**PLGRKT Chromosome 9 open reading frame 46 ortholog in Bos taurus [Q3T156]**

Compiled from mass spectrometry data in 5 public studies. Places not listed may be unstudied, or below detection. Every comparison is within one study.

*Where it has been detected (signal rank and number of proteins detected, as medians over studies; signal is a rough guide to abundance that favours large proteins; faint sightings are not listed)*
  MDBK cells [#1400 of 3100 (1 study)]
  kidney [#1800 of 5200 (1 study)]
  MDBK cells (Bos taurus with Caprine alphaherpesvirus 1) [#1500 of 3100 (1 study)]
  granulosa cells [#2100 of 4100 (1 study)]

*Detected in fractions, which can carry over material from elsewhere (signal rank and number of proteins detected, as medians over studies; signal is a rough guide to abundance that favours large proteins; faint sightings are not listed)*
  heart, mitochondria [#280 of 3500 (1 study)]

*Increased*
  primary bovine myoblast lines derived from skeletal muscle and expanded in culture | conventional differentiation medium vs undifferentiated myoblasts in myoblast medium | 2.4-fold (n=2)